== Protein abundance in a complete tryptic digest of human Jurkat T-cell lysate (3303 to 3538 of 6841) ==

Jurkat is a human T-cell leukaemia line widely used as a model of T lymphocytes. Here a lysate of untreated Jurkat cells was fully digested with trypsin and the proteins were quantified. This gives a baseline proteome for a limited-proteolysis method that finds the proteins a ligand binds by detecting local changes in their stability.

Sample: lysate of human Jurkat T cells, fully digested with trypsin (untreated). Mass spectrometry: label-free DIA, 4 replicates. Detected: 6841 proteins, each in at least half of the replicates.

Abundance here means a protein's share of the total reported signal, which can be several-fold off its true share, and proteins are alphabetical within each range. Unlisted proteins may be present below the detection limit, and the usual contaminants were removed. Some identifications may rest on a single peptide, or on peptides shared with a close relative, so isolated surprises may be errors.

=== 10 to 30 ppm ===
  ABAT (4-aminobutyrate aminotransferase, mitochondrial)
  ACAD9 (Complex I assembly factor ACAD9, mitochondrial)
  ADA2 (Adenosine deaminase 2)
  ADNP (Activity-dependent neuroprotector homeobox protein)
  ALG3 (Dol-P-Man:Man(5)GlcNAc(2)-PP-Dol alpha-1,3-mannosyltransferase)
  ARID2 (AT-rich interactive domain-containing protein 2)
  ARPP19 (cAMP-regulated phosphoprotein 19)
  ATP5ME (ATP synthase F(0) complex subunit e, mitochondrial)
  ATP6V0D1 (V-type proton ATPase subunit d 1)
  AVL9 (Late secretory pathway protein AVL9 homolog)
  BLOC1S4 (Biogenesis of lysosome-related organelles complex 1 subunit 4)
  BPGM (Bisphosphoglycerate mutase)
  BRD2 (Bromodomain-containing protein 2)
  C15orf40 (UPF0235 protein C15orf40)
  C17orf75 (Protein Njmu-R1)
  C5orf22 (UPF0489 protein C5orf22)
  CAMK1 (Calcium/calmodulin-dependent protein kinase type 1)
  CAMK2D (Calcium/calmodulin-dependent protein kinase type II subunit delta)
  CAMK2G (Calcium/calmodulin-dependent protein kinase type II subunit gamma)
  CAPN7 (Calpain-7)
  CARMIL2 (Capping protein, Arp2/3 and myosin-I linker protein 2)
  CCP110 (Centriolar coiled-coil protein of 110 kDa)
  CD1E (T-cell surface glycoprotein CD1e, membrane-associated)
  CDC40 (Pre-mRNA-processing factor 17)
  CEP43 (Centrosomal protein 43)
  CETN2 (Centrin-2)
  CHEK2 (Serine/threonine-protein kinase Chk2)
  CIT (Citron Rho-interacting kinase)
  CKB (Creatine kinase B-type)
  CKS1B (Cyclin-dependent kinases regulatory subunit 1)
  CLIP1 (CAP-Gly domain-containing linker protein 1)
  CNOT11 (CCR4-NOT transcription complex subunit 11)
  COG1 (Conserved oligomeric Golgi complex subunit 1)
  COG2 (Conserved oligomeric Golgi complex subunit 2)
  CPT1A (Carnitine O-palmitoyltransferase 1, liver isoform)
  CRNKL1 (Crooked neck-like protein 1)
  CWC22 (Pre-mRNA-splicing factor CWC22 homolog)
  CXXC1 (CXXC-type zinc finger protein 1)
  DCAF1 (DDB1- and CUL4-associated factor 1)
  DDX50 (ATP-dependent RNA helicase DDX50)
  DERL1 (Derlin-1)
  DESI1 (Desumoylating isopeptidase 1)
  DHX37 (Probable ATP-dependent RNA helicase DHX37)
  DNAJC13 (DnaJ homolog subfamily C member 13)
  EEF1AKMT2 (EEF1A lysine methyltransferase 2)
  EIF4E2 (Eukaryotic translation initiation factor 4E type 2)
  EIF4EBP3 (Eukaryotic translation initiation factor 4E-binding protein 3)
  ELF1 (ETS-related transcription factor Elf-1)
  ELP4 (Elongator complex protein 4)
  EML3 (Echinoderm microtubule-associated protein-like 3)
  ERCC6L (DNA excision repair protein ERCC-6-like)
  ETNK1 (Ethanolamine kinase 1)
  EXOC6B (Exocyst complex component 6B)
  FAM120B (Constitutive coactivator of peroxisome proliferator-activated receptor gamma)
  FBXL18 (F-box/LRR-repeat protein 18)
  FER (Tyrosine-protein kinase Fer)
  FHL2 (Four and a half LIM domains protein 2)
  FKBP8 (Peptidyl-prolyl cis-trans isomerase FKBP8)
  FOCAD (Focadhesin)
  FOXK2 (Forkhead box protein K2)
  FSCN1 (Fascin)
  GABPB1 (GA-binding protein subunit beta-1)
  GATAD2B (Transcriptional repressor p66-beta)
  GEMIN6 (Gem-associated protein 6)
  GGA1 (ADP-ribosylation factor-binding protein GGA1)
  GIMAP5 (GTPase IMAP family member 5)
  GIPC1 (PDZ domain-containing protein GIPC1)
  GLS (Glutaminase kidney isoform, mitochondrial)
  GMEB1 (Glucocorticoid modulatory element-binding protein 1)
  GNA13 (Guanine nucleotide-binding protein subunit alpha-13)
  GOSR1 (Golgi SNAP receptor complex member 1)
  GPATCH11 (G patch domain-containing protein 11)
  GSDME (Gasdermin-E)
  GSPT2 (Eukaryotic peptide chain release factor GTP-binding subunit ERF3B)
  GSTCD (Glutathione S-transferase C-terminal domain-containing protein)
  HACD3 (Very-long-chain (3R)-3-hydroxyacyl-CoA dehydratase 3)
  HM13 (Signal peptide peptidase)
  HMOX2 (Heme oxygenase 2)
  HVCN1 (Voltage-gated hydrogen channel 1)
  INTS1 (Integrator complex subunit 1)
  INTS10 (Integrator complex subunit 10)
  INTS7 (Integrator complex subunit 7)
  JAKMIP3 (Janus kinase and microtubule-interacting protein 3)
  JAM3 (Junctional adhesion molecule C)
  KAT8 (Histone acetyltransferase KAT8)
  KCMF1 (E3 ubiquitin-protein ligase KCMF1)
  KHDC4 (KH homology domain-containing protein 4)
  KIFBP (KIF-binding protein)
  KLHDC4 (Kelch domain-containing protein 4)
  KTN1 (Kinectin)
  LARS2 (Leucine--tRNA ligase, mitochondrial)
  LDAH (Lipid droplet-associated hydrolase)
  LIMD1 (LIM domain-containing protein 1)
  LMNA (Prelamin-A/C)
  MAEA (E3 ubiquitin-protein transferase MAEA)
  MALRD1 (MAM and LDL-receptor class A domain-containing protein 1)
  MAP3K2 (Mitogen-activated protein kinase kinase kinase 2)
  MAP4K5 (Mitogen-activated protein kinase kinase kinase kinase 5)
  MASTL (Serine/threonine-protein kinase greatwall)
  MEA1 (Male-enhanced antigen 1)
  MED9 (Mediator of RNA polymerase II transcription subunit 9)
  MEMO1 (Protein MEMO1)
  MLF2 (Myeloid leukemia factor 2)
  MLKL (Mixed lineage kinase domain-like protein)
  MORC3 (MORC family CW-type zinc finger protein 3)
  MRPL1 (Large ribosomal subunit protein uL1m)
  MRPL17 (Large ribosomal subunit protein bL17m)
  MRPL46 (Large ribosomal subunit protein mL46)
  MRPS15 (Small ribosomal subunit protein uS15m)
  MRPS31 (Small ribosomal subunit protein mS31)
  MTHFS (5-formyltetrahydrofolate cyclo-ligase)
  MVB12B (Multivesicular body subunit 12B)
  N4BP1 (NEDD4-binding protein 1)
  NAA35 (N-alpha-acetyltransferase 35, NatC auxiliary subunit)
  NARS2 (Asparaginyl-tRNA synthetase)
  NCKIPSD (NCK-interacting protein with SH3 domain)
  NDUFA13 (NADH dehydrogenase [ubiquinone] 1 alpha subcomplex subunit 13)
  NDUFA9 (NADH dehydrogenase [ubiquinone] 1 alpha subcomplex subunit 9, mitochondrial)
  NDUFB4 (NADH dehydrogenase [ubiquinone] 1 beta subcomplex subunit 4)
  NDUFC2-KCTD14/NDUFC2 (NADH dehydrogenase [ubiquinone] 1 subunit C2, isoform 2)
  NDUFS7 (NADH dehydrogenase [ubiquinone] iron-sulfur protein 7, mitochondrial)
  NEDD1 (Protein NEDD1)
  NFKBIB (NF-kappa-B inhibitor beta)
  NFYC (Nuclear transcription factor Y subunit gamma)
  NIFK (MKI67 FHA domain-interacting nucleolar phosphoprotein)
  NOP10 (H/ACA ribonucleoprotein complex subunit 3)
  NUDT16L1 (Tudor-interacting repair regulator protein)
  NUMB (Protein numb homolog)
  ORC5 (Origin recognition complex subunit 5)
  PALD1 (Paladin)
  PANK4 (4'-phosphopantetheine phosphatase)
  PCF11 (Pre-mRNA cleavage complex 2 protein Pcf11)
  PDRG1 (p53 and DNA damage-regulated protein 1)
  PELP1 (Proline-, glutamic acid- and leucine-rich protein 1)
  PGPEP1 (Pyroglutamyl-peptidase 1)
  PGRMC2 (Membrane-associated progesterone receptor component 2)
  PHF10 (PHD finger protein 10)
  PHF23 (PHD finger protein 23)
  PIK3CA (Phosphatidylinositol 4,5-bisphosphate 3-kinase catalytic subunit alpha isoform)
  PIK3CG (Phosphatidylinositol 4,5-bisphosphate 3-kinase catalytic subunit gamma isoform)
  PLEK (Pleckstrin)
  PLS3 (Plastin-3)
  PNMA2 (Paraneoplastic antigen Ma2)
  POFUT1 (GDP-fucose protein O-fucosyltransferase 1)
  POGLUT1 (Protein O-glucosyltransferase 1)
  POLDIP2 (Polymerase delta-interacting protein 2)
  POLR1A (DNA-directed RNA polymerase I subunit RPA1)
  POLR1G (DNA-directed RNA polymerase I subunit RPA34)
  POP4 (Ribonuclease P protein subunit p29)
  PPIG (Peptidyl-prolyl cis-trans isomerase G)
  PPP2R2D (Serine/threonine-protein phosphatase 2A 55 kDa regulatory subunit B delta isoform)
  PPP2R5A (Serine/threonine-protein phosphatase 2A 56 kDa regulatory subunit alpha isoform)
  PPP4R3B (Serine/threonine-protein phosphatase 4 regulatory subunit 3B)
  PPP6R2 (Serine/threonine-protein phosphatase 6 regulatory subunit 2)
  PTGR2 (Prostaglandin reductase 2)
  PTPN9 (Tyrosine-protein phosphatase non-receptor type 9)
  PTPRA (Receptor-type tyrosine-protein phosphatase alpha)
  PYM1 (Partner of Y14 and mago)
  RAB1A (Ras-related protein Rab-1A)
  RAB22A (Ras-related protein Rab-22A)
  RAB28 (Ras-related protein Rab-28)
  RAB6B (Ras-related protein Rab-6B)
  RALGAPB (Ral GTPase-activating protein subunit beta)
  RASA2 (Ras GTPase-activating protein 2)
  RBBP6 (E3 ubiquitin-protein ligase RBBP6)
  RBM15B (Putative RNA-binding protein 15B)
  RBM3 (RNA-binding protein 3)
  RBM34 (RNA-binding protein 34)
  RBMS2 (RNA-binding motif, single-stranded-interacting protein 2)
  RCAN1 (Calcipressin-1)
  RIC8B (Chaperone Ric-8B)
  RIF1 (Telomere-associated protein RIF1)
  RIMOC1 (RAB7A-interacting MON1-CCZ1 complex subunit 1)
  RSBN1 (Lysine-specific demethylase 9)
  RSL24D1 (Probable ribosome biogenesis protein RLP24)
  SCAF8 (SR-related and CTD-associated factor 8)
  SDE2 (Splicing regulator SDE2)
  SEC11A (Signal peptidase complex catalytic subunit SEC11A)
  SERF2 (Small EDRK-rich factor 2)
  SFSWAP (Splicing factor, suppressor of white-apricot homolog)
  SGTB (Small glutamine-rich tetratricopeptide repeat-containing protein beta)
  SH3PXD2B (SH3 and PX domain-containing protein 2B)
  SHTN1 (Shootin-1)
  SKA3 (Spindle and kinetochore-associated protein 3)
  SLC25A10 (Mitochondrial dicarboxylate carrier)
  SMARCA2 (SWI/SNF-related matrix-associated actin-dependent regulator of chromatin subfamily A member 2)
  SMARCD3 (SWI/SNF-related matrix-associated actin-dependent regulator of chromatin subfamily D member 3)
  SP1 (Transcription factor Sp1)
  SPAST (Spastin)
  SPC24 (Kinetochore protein Spc24)
  SPG21 (Maspardin)
  SPNS3 (Protein spinster homolog 3)
  SPTBN2 (Spectrin beta chain, non-erythrocytic 2)
  SREK1 (Splicing regulatory glutamine/lysine-rich protein 1)
  SRSF10 (Serine/arginine-rich splicing factor 10)
  STAMBPL1 (AMSH-like protease)
  STX6 (Syntaxin-6)
  SURF6 (Surfeit locus protein 6)
  SUZ12 (Polycomb protein SUZ12)
  TACC1 (Transforming acidic coiled-coil-containing protein 1)
  TAF13 (Transcription initiation factor TFIID subunit 13)
  TAF7 (Transcription initiation factor TFIID subunit 7)
  TBC1D23 (TBC1 domain family member 23)
  TBPL1 (TATA box-binding protein-like 1)
  TECR (Very-long-chain enoyl-CoA reductase)
  THADA (tRNA (32-2'-O)-methyltransferase regulator THADA)
  TLK2 (Serine/threonine-protein kinase tousled-like 2)
  TM9SF4 (Transmembrane 9 superfamily member 4)
  TMEM106B (Transmembrane protein 106B)
  TMEM97 (Sigma intracellular receptor 2)
  TRAPPC11 (Trafficking protein particle complex subunit 11)
  TRAPPC12 (Trafficking protein particle complex subunit 12)
  TRAT1 (T-cell receptor-associated transmembrane adapter 1)
  TRBC2/TRBC1 (T cell receptor beta constant 2)
  TRIM11 (E3 ubiquitin-protein ligase TRIM11)
  TTC4 (Tetratricopeptide repeat protein 4)
  TXN2 (Thioredoxin, mitochondrial)
  TXNIP (Thioredoxin-interacting protein)
  UBE2F (NEDD8-conjugating enzyme UBE2F)
  UBE2G1 (Ubiquitin-conjugating enzyme E2 G1)
  UBE2Z (Ubiquitin-conjugating enzyme E2 Z)
  URB1 (Nucleolar pre-ribosomal-associated protein 1)
  URI1 (Unconventional prefoldin RPB5 interactor 1)
  USP19 (Ubiquitin carboxyl-terminal hydrolase 19)
  VPS16 (Vacuolar protein sorting-associated protein 16 homolog)
  WAPL (Wings apart-like protein homolog)
  WASHC3 (WASH complex subunit 3)
  WDR47 (WD repeat-containing protein 47)
  XIAP (E3 ubiquitin-protein ligase XIAP)
  XPA (DNA repair protein complementing XP-A cells)
  YARS2 (Tyrosine--tRNA ligase, mitochondrial)
  ZCCHC3 (Zinc finger CCHC domain-containing protein 3)
  ZGPAT (Zinc finger CCCH-type with G patch domain-containing protein)
  ZMIZ1 (Zinc finger MIZ domain-containing protein 1)
  ZNG1B/ZNG1A (Zinc-regulated GTPase metalloprotein activator 1B)
  ZWINT (Outer kinetochore KNL1 complex subunit ZWINT)